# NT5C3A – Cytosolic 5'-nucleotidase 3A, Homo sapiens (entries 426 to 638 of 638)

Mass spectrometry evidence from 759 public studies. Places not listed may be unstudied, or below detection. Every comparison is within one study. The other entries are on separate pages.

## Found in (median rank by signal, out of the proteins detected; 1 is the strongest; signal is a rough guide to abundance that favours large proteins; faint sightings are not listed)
* vertebra; rank 3600 of 5700 (1 study)
* KG-1 cells; rank 3700 of 6000 (1 study)
* NCI-H2030 cells; rank 3600 of 5600 (2 studies, 3400 to 3700)
* A549 cells (Homo sapiens with Human adenovirus C serotype 5); rank 3600 of 5600 (1 study)
* THP-1 macrophages (Homo sapiens with Vaccinia virus); rank 4000 of 7200 (1 study)
* SK-MEL-147 cells; rank 4200 of 8000 (1 study)
* exocrine pancreas parenchyma; rank 3700 of 5900 (1 study)
* patient-derived tumoroids; rank 3900 of 6600 (1 study)
* Kasumi-1 cells; rank 3400 of 5200 (2 studies, 3100 to 3800)
* KCNR cells; rank 4500 of 8700 (1 study)
* SIG-M5 cells; rank 3700 of 5800 (1 study)
* jejunal enteroids; rank 3900 of 6700 (1 study)
* OCI-AML3 cells; rank 3700 of 6000 (1 study)
* prefrontal cortex; rank 4500 of 8500 (1 study)
* PL-21 cells; rank 3700 of 5700 (1 study)
* MV4-11 cells; rank 4000 of 6700 (3 studies, 3900 to 4500)
* MAST109 cells; rank 4600 of 8700 (1 study)
* KBM-7 cells; rank 4200 of 7500 (1 study)
* lymphoma cell lines; rank 4700 of 9100 (1 study)
* blastocyst; rank 3700 of 5800 (1 study)
* MM6 cells; rank 3800 of 5900 (1 study)
* OVCAR-8 cells; rank 4000 of 6600 (1 study)
* DU145 cells; rank 3900 of 6200 (2 studies, 3400 to 4300)
* Mast97 cells; rank 4600 of 8700 (1 study)
* cortical organoids; rank 3900 of 6100 (1 study)
* CD34+ hematopoietic stem/progenitor cells; rank 4100 of 7000 (1 study)
* induced hepatocytes; rank 3800 of 5900 (1 study)
* kidney cortex; rank 3900 of 6200 (1 study)
* iPSC-derived endothelial cells; rank 4100 of 6700 (1 study)
* pancreatic stroma; rank 3700 of 5300 (1 study)
* white matter; rank 4200 of 6900 (1 study)
* PLB-985 cells; rank 3900 of 5900 (1 study)
* kidney tubular epithelial cells; rank 4900 of 9200 (1 study)
* H441 cells; rank 4500 of 7700 (2 studies, 4000 to 5000)
* lung endothelial cells; rank 4700 of 8500 (1 study)
* brain endothelial cells; rank 4800 of 8500 (1 study)
* aortic endothelial cells; rank 4800 of 8600 (1 study)
* endothelial colony forming cells; rank 4800 of 8300 (1 study)
* kidney endothelial cells; rank 4900 of 8500 (1 study)
* medulloblastoma; rank 4500 of 7200 (1 study)
* AGS cells; rank 4300 of 6500 (2 studies, 3300 to 5200)
* microglia; rank 4500 of 7200 (1 study)
* Mono-Mac-6 cells; rank 4200 of 6000 (1 study)
* blood outgrowth endothelial cells; rank 4900 of 8300 (1 study)
* iPSC-derived microglia; rank 4400 of 6500 (1 study)
* lung adenocarcinoma cells; rank 4600 of 7100 (2 studies, 3400 to 5700)
* liver endothelial cells; rank 5000 of 8400 (1 study)
* brain; rank 4400 of 6300 (1 study)
* RCC4 cells; rank 4400 of 6300 (1 study)
* iPSC-derived retinal pigment epithelium; rank 4900 of 7600 (1 study)
* cardiac endothelial cells; rank 5200 of 8400 (1 study)
* hippocampal graft (Homo sapiens with Mus musculus); rank 5000 of 7600 (1 study)
* SEM cells; rank 5200 of 8100 (1 study)
* lentoid bodies; rank 5800 of 8700 (1 study)
* trophectoderm-like cells; rank 5900 of 8600 (1 study)

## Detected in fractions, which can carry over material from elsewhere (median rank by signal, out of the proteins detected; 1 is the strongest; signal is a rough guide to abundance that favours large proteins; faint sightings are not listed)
* blood plasma, depleted of abundant proteins; rank 420 of 3900 (2 studies, 310 to 540)
* K562 cells, mitochondria; rank 560 of 3100 (1 study)
* SHEP21N cells, membranes; rank 810 of 3200 (1 study)
* Kelly cells, plasma membrane; rank 820 of 3400 (1 study)
* SK-N-AS cells, plasma membrane; rank 960 of 4400 (1 study)
* K562 cells, mitochondria insoluble fraction; rank 760 of 2700 (1 study)
* SH-SY5Y cells, mitochondria; rank 820 of 3000 (1 study)
* HEK293T cells, mitochondria; rank 820 of 2900 (1 study)
* HEK293 cells, mitochondria; rank 950 of 3400 (5 studies, 480 to 1900)

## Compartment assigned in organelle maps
* mitochondrion (UniProt gives cytoplasm and endoplasmic reticulum); NCI-H1568 cells, NCI-H2009 cells, Flp-In 293 cells, MRC-5 cells, fibroblasts, liver, HEK293 cells, SGBS adipocytes

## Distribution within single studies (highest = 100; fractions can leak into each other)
* HCC1187 cells 100, HCC70 cells 81, HCC1937 cells 81, SK-BR-3 cells 62, down to LCC2 cells 51
* HT-29 cells 100, RKO cells 43, induced pluripotent stem cells 27
* A-498 cells 100, Caki-2 cells 65, Caki-1 cells 44, ACHN cells 39, down to ECRF24 cells 26
* SET-2 cells 100, SD-1 cells 90, ME-1 cells 67, NB4 cells 53, down to MOLM-13 cells 6
* SK-MEL-1 cells 100, SK-MEL-3 cells 62, G-361 cells 47, SH-4 cells 36, down to A375 cells 21
* PEER cells 100, BE-13 cells 89, P12-ICHIKAWA cells 83, TANOUE cells 75, down to COG-LL-394h cells 32
* TT cells 100, KYSE-270 cells 88, SU.86.86 cells 83, COR-L24 cells 43
* NUGC cells 100, MKN cells 58
* CAL-33 cells 100, SK-N-AS cells 58, HEK293T cells 36, Jurkat cells 26
* HuH-1 cells 100, PLC/PRF/5 cells 79, PH5CH hepatocytes 30, HLF cells 30, down to Hep3B cells 17
* A431 cells 100, K562 cells 86, SK-MEL-2 cells 78, MCF7 cells 77, down to SK-MEL-147 cells 28
* Panc 10.05 cells 100, AsPC-1 cells 100, HPAC cells 88, SW1990 cells 82, down to PANC-1 cells 20
* HuH-1 cells 100, PLC/PRF/5 cells 79, PH5CH cells 30, HLF cells 30, down to Hep3B cells 17
* GIN8 cells 100, GIN31 cells 46, GIN28 cells 40, astrocytes 18
* reticulocytes 100, bone marrow reticulocytes 71, red blood cells 22
* fractions of HEK293T cells: REEP5-positive ER membrane vesicles 100, whole 48, microsomes 38
* fractions of MDA-MB-231 cells: blebbisomes 100, motile vesicles 64, large extracellular vesicles 34, small extracellular vesicles 25

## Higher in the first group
* riboflavin-deficient vs 1 µM riboflavin medium, 144 h [human A375 melanoma cells]: 2.3x (n=5)
* CR-1-31-B (10 nM, 36 h) vs DMSO [human A375 melanoma cells]: 2.1x (n=4)
* CR-1-31-B (10 nM, 36 h) vs DMSO [BRAF-inhibitor-resistant human A375R melanoma cells selected with PLX4032]: 1.9x (n=4)
* IFNα (500 U/ml, 16 h) vs no IFNα, in V5-EGFP expressing cells [human A549 cells expressing doxycycline-induced V5-tagged proteins]: 6.4x (n=3)
* interferon alpha (500 U/mL, 16 h) vs untreated, in eGFP-expressing cells [human A549 cells with doxycycline-induced expression of a V5-tagged protein]: 2.1x (n=3)
* influenza A virus infection (18 h) vs mock [human A549 cells]: 4.5x (n=3)
* wild-type IFN-beta 10x vs mock [human A549 lung epithelial cells carrying an ISG15-promoter Renilla reporter (AIR cells)]: 3.6x (n=3)
* IFN-beta deltaS13 1x vs mock [human A549 lung epithelial cells carrying an ISG15-promoter Renilla reporter (AIR cells)]: 2.8x (n=3)
* IFN-beta deltaS13 10x vs mock [human A549 lung epithelial cells carrying an ISG15-promoter Renilla reporter (AIR cells)]: 5.8x (n=3)
* IFN-beta deltaS13 vs wild-type IFN-beta, both at 1x dose [human A549 lung epithelial cells carrying an ISG15-promoter Renilla reporter (AIR cells)]: 2.2x (n=3)
* nsp15 H235A EndoU mutant vs wild-type SARS-CoV-2 (72 h) [human stem cell-derived lung alveolar type II epithelial cells]: 2x (n=3)
* osteogenic induction for 14 days vs growth medium (day 0), mock control cells [human ASC/TERT1 adipose-derived mesenchymal stem cells carrying an empty vector]: 1.7x (n=3)
* osteogenic induction for 14 days vs growth medium (day 0), control shRNA cells [human ASC/TERT1 adipose-derived mesenchymal stem cells carrying a control shRNA vector]: 2.3x (n=3)
* EBV infection (4 days) vs uninfected [primary B cells isolated from human peripheral blood and cultured]: 1.5x (n=3)
* EBV infection (7 days) vs uninfected [primary B cells isolated from human peripheral blood and cultured]: 1.6x (n=3)
* EBV infection (14 days) vs uninfected [primary B cells isolated from human peripheral blood and cultured]: 1.5x (n=3)
* EBV infection (28 days) vs uninfected [primary B cells isolated from human peripheral blood and cultured]: 1.6x (n=3)
* chronic granulomatous disease vs healthy [purified blood neutrophil granulocytes from humans]: 2.5x (n=5)
* 3D culture vs 2D culture [human C3A hepatocellular carcinoma cells]: 1.7x (n=3)
* ancestral SARS-CoV-2 (3 days) vs UV-inactivated ancestral virus [human Calu-3 lung adenocarcinoma cells]: 2x (n=3)
* ancestral SARS-CoV-2 (3 days) vs not infected [human Calu-3 lung adenocarcinoma cells]: 2x (n=3)
* alpha variant SARS-CoV-2 (3 days) vs not infected [human Calu-3 lung adenocarcinoma cells]: 2.1x (n=3)
* ancestral SARS-CoV-2 (7 days) vs UV-inactivated ancestral virus [human Calu-3 lung adenocarcinoma cells]: 1.9x (n=3); this study has 2 more such comparisons
* tazemetostat vs DMSO, wild-type HIV-1 infection [human CD4+ T cells infected in vitro with wild-type HIV-1]: 1.5x (n=6)
* 100 U interferon-beta vs vehicle at time point 6 [primary human CD4 T cells]: 2.2x (n=4)
* 1000 U interferon-beta vs vehicle at time point 6 [primary human CD4 T cells]: 2.1x (n=4)
* 100 U interferon-beta vs vehicle at time point 7 [primary human CD4 T cells]: 5.5x (n=4)
* 1000 U interferon-beta vs vehicle at time point 7 [primary human CD4 T cells]: 5.4x (n=4)
* differentiated cells vs stem cells [differentiated epithelial cells of human colon organoids grown in vitro vs stem cells of human colon organoids grown in vitro]: 1.6x (n=3)
* interferon gamma (600 ng/ml, 48 h) vs DMSO vehicle control [colorectal cancer patient-derived organoid cells expanded in culture]: 2.9x (n=3)
* orthochromatic stage vs polychromatophilic stage [FACS-sorted erythroid cells from in vitro differentiation of human CD34+ hematopoietic stem and progenitor cells]: 2.1x (n=4)
* Barrett's esophagus vs normal esophagus [esophageal biopsies from humans]: 1.6x (n=5)
* neoplastic parenchyma vs histologically healthy acinar parenchyma [microdissected parenchymal regions of pancreas from pancreatic ductal adenocarcinoma patients]: 2.2x (n=9)
* IL-1β vs vehicle control [human HaCaT keratinocyte cell pellets]: 1.6x (n=5)
* USP18 knockout vs wild type, both treated with IFN [human HAP1 cells]: 130x (n=3)
* IFNα2a vs untreated, in USP18 knockout [human HAP1 cells]: quantified only in KO + IFN (n=3)
* MFN2-FLAG re-expression vs MFN2 knockout [human HEK293 cells]: 1.9x (n=5)
* HCMV infection (48 h) vs mock, in wild-type cells [human HFF-1 foreskin fibroblasts]: 1.8x (n=4)
* HCMV infection (48 h) vs mock, in ZAP knockout cells [human HFF-1 foreskin fibroblasts]: 1.9x (n=4)
* HCMV infection (72 h) vs mock, in ZAP knockout cells [human HFF-1 foreskin fibroblasts]: 1.7x (n=4)
* Torin2 (24 h) vs DMSO [human HMC3 microglial cells]: 1.7x (n=3)
* PSTK knockout vs wild type [human HT-1080 cells]: 1.9x (n=5)
* 10 µM DUBTAC A1 (48 h) vs DMSO [human Huh7 cells]: 1.6x (n=3)
* day 7 vs day 0 of differentiation [human imBMEP-A immortalized bone marrow erythroid progenitor cells]: 7.8x (n=8)
* lesional psoriasis skin vs healthy control skin [laser-microdissected inner epidermis (excluding stratum corneum) of human skin biopsies]: 1.7x (n=8)
* passage 0 vs day 17 of differentiation [human induced pluripotent stem cells differentiated into keratinocytes in culture]: 1.8x (n=5)
* day 28 of neuronal differentiation vs undifferentiated iPSCs [human KOLF2.1J iPSCs differentiated into neurons in culture]: 1.6x (n=5)
* basal-out suspension culture vs Matrigel culture, both in differentiation medium for 6 days [human jejunal enteroids derived from adult stem cells]: 4.2x (n=4)
* apical-out suspension culture vs Matrigel culture, both in differentiation medium for 6 days [human jejunal enteroids derived from adult stem cells]: 12x (n=4)
* CTL019 CAR-T cells (3 days) vs no CAR-T cells, non-targeting control [human JeKo-1 mantle cell lymphoma cells with CRISPR activation]: 2.5x (n=3)
* hepatocellular carcinoma tumor vs adjacent non-tumor tissue [liver tissue from patients with hepatocellular carcinoma]: 1.9x (n=124)
* hepatocellular carcinoma tumor vs matched adjacent non-tumor tissue [liver tissue of hepatocellular carcinoma patients]: 2.3x (n=8)
* tamoxifen-resistant (TAMR) vs parental, both serum-starved and unstimulated [human MCF7 breast cancer cells]: 1.6x (n=3)
* actinomycin D (18 h) vs untreated [human MDA-MB-231 breast cancer cells]: 1.7x (n=5)
* CX-5461 (18 h) vs untreated [human MDA-MB-231 breast cancer cells]: 1.5x (n=5)
* TR-57 (150 nM, 48 h) vs DMSO vehicle [human MDA-MB-231 triple-negative breast cancer cells]: 1.5x (n=11)
* M1 polarization (LPS + IFN-gamma) vs M2 polarization (IL-4 + IL-13) [in vitro polarized macrophages derived from blood monocytes of healthy donors]: 26x (n=3)
* IFN-γ (24 h) vs no IFN-γ, both with negative control siRNA [human NCI-H1944 lung adenocarcinoma cells]: 1.5x (n=3)
* IFN-γ (48 h) vs no IFN-γ, both with negative control siRNA [human NCI-H1944 lung adenocarcinoma cells]: 1.7x (n=3)
* IFN-γ (24 h) vs no IFN-γ, both with PTP4A1 siRNA [human NCI-H1944 lung adenocarcinoma cells]: 1.6x (n=3)
* IFN-γ (48 h) vs no IFN-γ, both with PTP4A1 siRNA [human NCI-H1944 lung adenocarcinoma cells]: 1.7x (n=3)
* 500 nM brequinar (7 days) vs DMSO [human PaTu-8902 pancreatic cancer cells]: 1.4x (n=3)
* 5 uM brequinar (7 days) vs DMSO [human PaTu-8902 pancreatic cancer cells]: 1.7x (n=3)
* long-term zinc treatment vs untreated [human PC-3 prostate cancer cells]: 1.6x (n=3)
* STAU1 knockdown vs control [human RD embryonal rhabdomyosarcoma cells]: 2.2x (n=3)
* day 8 vs day 0 of neuronal induction, 3D culture [human ReNcell neural stem cells differentiated into neurons]: 1.4x (n=2)
* day 18 vs day 0 of neuronal induction, 3D culture [human ReNcell neural stem cells differentiated into neurons]: 1.6x (n=2)
* 12 h after enzymatic dissociation vs undissociated monolayer [human induced pluripotent stem cell-derived retinal pigment epithelium monolayers]: 1.5x (n=3)
* 48 h after enzymatic dissociation vs undissociated monolayer [human induced pluripotent stem cell-derived retinal pigment epithelium monolayers]: 1.4x (n=3)
* retinoic acid in 10% FBS for 6 days vs undifferentiated [human SH-SY5Y neuroblastoma cells]: 1.8x (n=3)
* retinoic acid in 3% FBS for 6 days vs undifferentiated [human SH-SY5Y neuroblastoma cells]: 2.1x (n=3)
* IFNγ priming vs no priming, both infected with EPEC-0 for 2 h [human SNU-C5 colorectal cancer cells]: 1.4x (n=2)
* IFNγ priming vs no priming, both infected with EPEC-1 for 2 h [human SNU-C5 colorectal cancer cells]: 1.4x (n=2)
* SW620 vs SW480 cells [human SW620 colorectal adenocarcinoma cells vs human SW480 colorectal adenocarcinoma cells]: 1.4x (n=3)
* interferon alpha (10 ng/mL, 16 h) vs untreated [human THP-1 monocytic cells]: 1.5x (n=3)
* heat-inactivated MVA (12 h) vs mock-infected (12 h) [PMA-differentiated human THP-1 macrophages]: 1.4x (n=2)
* 2% DMSO vs N2B27 medium without DMSO [human naive pluripotent stem cells differentiated in 2D culture toward trophectoderm]: 1.6x
* reconditioning with whole blood vs decellularized [tissue-engineered human veins]: 2.1x (n=15)

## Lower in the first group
* 6 Gy irradiation (48 h) vs untreated, in PBRM1 knockout cells [human 1BR3-hTERT immortalized fibroblasts]: 1.3x (n=2)
* embryoid body differentiation vs undifferentiated stem cells [embryoid bodies differentiated from human H9 embryonic stem cells vs human H9 embryonic stem cells]: 1.3x (n=3)
* embryoid body differentiation vs undifferentiated stem cells [embryoid bodies differentiated from human HS980 embryonic stem cells vs human HS980 embryonic stem cells]: 1.5x (n=3)
* indisulam (24 h) vs DMSO [human HCT116 cells]: 1.7x (n=6)
* MFN2 knockout vs wild type [human HEK293 cells]: 1.8x (n=5)
* chronic heat stress 39 °C for 4 days vs 37 °C, wild type [human HEK293T cells]: 1.6x (n=3)
* chronic heat stress 39 °C for 4 days vs 37 °C, Hsp90α knockout [human HEK293T cells]: 1.7x (n=3)
* induced hepatocytes vs iPSCs, both control [induced hepatocytes differentiated from human iPSCs in culture vs human induced pluripotent stem cells]: 2.4x (n=5)
* 9 days of differentiation vs undifferentiated iPSCs [human iPSC-derived NGN2-induced glial-free excitatory neurons (igNeurons) differentiated from iPSCs]: 2.4x (n=3)
* day 40 neurons vs undifferentiated iPSCs [human iPSC-derived NGN2-induced glial-free excitatory neurons (igNeurons) differentiated from iPSCs]: 3.8x (n=3)
* day 3 vs day 0 of doxycycline-induced NGN3 differentiation [human NGN3-inducible iPSC-derived neurons (NGN3m line) differentiated in culture]: 1.6x (n=3)
* day 5 vs day 0 of doxycycline-induced NGN3 differentiation [human NGN3-inducible iPSC-derived neurons (NGN3m line) differentiated in culture]: 1.6x (n=3)
* CDS2 knockout vs control sgRNA [human K562 leukemia cells]: 2.5x (n=4)
* MYLIP knockdown vs non-targeting control [lysosomes isolated by Lyso-IP from human K562 CRISPRi cells (total lysosomal extract)]: 1.3x (n=3)
* ATP6V1E1 knockdown vs non-targeting control [lysosomes isolated by Lyso-IP from human K562 CRISPRi cells (total lysosomal extract)]: 1.3x (n=3)
* differentiation day 3 (72 h) vs proliferating myoblasts (day -1) [immortalized human KM155C25 skeletal muscle satellite cells]: 1.4x (n=3)
* differentiation day 4 (96 h) vs proliferating myoblasts (day -1) [immortalized human KM155C25 skeletal muscle satellite cells]: 1.5x (n=3)
* bicalutamide-resistant vs parental [human LNCaP prostate cancer cells grown in 2D culture]: quantified only in Parental 2D (n=3)
* apalutamide-resistant vs parental [human LNCaP prostate cancer cells grown in 2D culture]: quantified only in Parental 2D (n=3)
* 10 nM R1881 vs ethanol vehicle [human LNCaP cells grown in charcoal-stripped serum medium]: 1.7x (n=3)
* palbociclib (7 days) vs DMSO [serum-free culture medium of human MDA-MB-231 breast cancer cells]: 1.4x (n=3)
* M2a (M-CSF, then IL-4 and IL-13) vs M1 (GM-CSF, then LPS and IFN-γ) [primary human monocyte-derived macrophages differentiated in vitro from blood CD14+ monocytes]: quantified only in M1 (n=4)
* M2c (M-CSF, then IL-10) vs M1 (GM-CSF, then LPS and IFN-γ) [primary human monocyte-derived macrophages differentiated in vitro from blood CD14+ monocytes]: quantified only in M1 (n=4)
* doxycycline-induced CDS2 knockout vs DMSO vehicle [human MP41 uveal melanoma cells expressing Cas9 with a doxycycline-inducible CDS2 sgRNA]: 1.7x (n=3)
* CDS2 knockout vs control sgRNA [human NCI-H2030 lung cancer cells]: 1.9x (n=4)
* DOT1L inhibitor plus EZH2 inhibitor vs DMSO [human OCI-Ly8 diffuse large B cell lymphoma cells]: 1.6x (n=4)
* doxycycline-induced CDS2 knockout vs DMSO vehicle [human OMM2.5 uveal melanoma cells expressing Cas9 with a doxycycline-inducible CDS2 sgRNA]: 2.3x (n=3)
* erythrocytes vs circulating reticulocytes [human erythrocytes isolated from peripheral blood vs human circulating reticulocytes isolated from peripheral blood]: 4x (n=4)
* palbociclib alone (enlarged) vs palbociclib plus Torin1 for 6 days [human RPE1 cells arrested in G1 with palbociclib]: 1.3x (n=3)
* CDS2 knockout vs control sgRNA [human SK-MEL-2 melanoma cells]: 1.8x (n=4)

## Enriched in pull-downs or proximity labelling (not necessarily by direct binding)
* wild-type GCase pull-down vs empty vector control [anti-FLAG pull-downs from human Flp-In T-REx HEK293 cells inducibly expressing V5-FLAG-tagged GCase or empty vector]: 6.8x (n=2)
* E326K GCase pull-down vs empty vector control [anti-FLAG pull-downs from human Flp-In T-REx HEK293 cells inducibly expressing V5-FLAG-tagged GCase or empty vector]: 5.7x (n=2)
* L444P GCase pull-down vs empty vector control [anti-FLAG pull-downs from human Flp-In T-REx HEK293 cells inducibly expressing V5-FLAG-tagged GCase or empty vector]: 4.4x (n=2)
* FLAG-TOM20 pull-down vs control pull-down [anti-FLAG pull-downs of mitochondria from human HEK293 Flp-In T-REx cells]: 3.3x (n=4)
* anti-TOMM20 antibody vs control IgG [antibody-guided proximity-labeling pull-downs from human HEK293T cells]: 5x (n=3)
* FAM134B BiCAP pull-down vs control vector pull-down, both with Torin 1 [anti-GFP BiCAP pull-downs from human HEK293T cells co-expressing V1 and V2 constructs]: 3.3x (n=3)
* Af1521 beads vs empty beads, with wild-type PARP14 expressed [Af1521 macrodomain pull-downs from human HEK293T cells expressing YFP-PARP14 vs empty control-bead pull-downs from human HEK293T cells expressing YFP-PARP14]: 11x (n=5, technical repeats)
* Af1521 beads vs empty beads, with macrodomain 1 mutant PARP14 expressed [Af1521 macrodomain pull-downs from human HEK293T cells expressing YFP-PARP14 vs empty control-bead pull-downs from human HEK293T cells expressing YFP-PARP14]: 5x (n=5, technical repeats)
* TOMM22-FLAG pull-down vs empty vector pull-down [anti-FLAG pull-downs from mitochondria of human HEK293T cells]: 2.3x (n=4)
* TOMM22-FLAG pull-down vs empty vector pull-down, both after tBu-PhoX crosslinking [anti-FLAG pull-downs from mitochondria of human HEK293T cells]: 14x (n=5)
* Flag-UBL3 pull-down vs Flag-UBL3 C113/114A mutant pull-down [anti-FLAG pull-downs from human MDA-MB-231 cells]: quantified only in Flag-UBL3 (n=3)
* HA-FLAG-CCNF pull-down vs HA-FLAG-TBC1D7 pull-down [anti-HA pull-downs from human SH-SY5Y cells stably expressing HA-FLAG-tagged proteins]: quantified only in CCNF bait (n=3)
* APEX2-ULK1-K46I vs APEX2 alone, both tethered to mitochondria [APEX2 proximity-labelling streptavidin pull-downs from human U2OS Flp-In T-REx cells expressing mitochondria-anchored FRB-FIS1]: 5.7x (n=3)

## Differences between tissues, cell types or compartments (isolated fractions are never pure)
* late vs early endosomes, infected without amphotericin B [Homo sapiens A549 cells]: 2.5x higher (n=3)
* nucleus vs cytosol, resting cells [Homo sapiens CD4+ T cells]: 3.9x lower (n=3)
* membrane/organelle fraction vs cytosol, resting cells [Homo sapiens CD4+ T cells]: 2.5x lower (n=3)
* CD8+ T cells vs B cells [Homo sapiens]: quantified only in B cells (n=4)
* cultured fibroblasts vs cultured keratinocytes [Homo sapiens]: 5.8x higher (n=5)
* FOXJ1-positive vs FOXJ1-negative epithelium [laser-microdissected epithelial cells from human fallopian tube lesions and high-grade serous carcinoma]: 2.6x higher (n=25)
* HT-29 cells vs iPSCs [Homo sapiens]: 3.7x higher (n=3)
* PC3 vs 22RV1 cells, both vehicle controls in full medium [Homo sapiens]: 1.9x lower (n=2)
* RKO cells vs iPSCs [Homo sapiens]: 1.6x higher (n=3)

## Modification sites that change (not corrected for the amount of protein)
* S278 phosphorylation (Q9H0P0): CRP-XL (10 µg/ml, 5 min) vs resting [washed blood platelets from healthy adult volunteers]: 1.8x lower (n=5)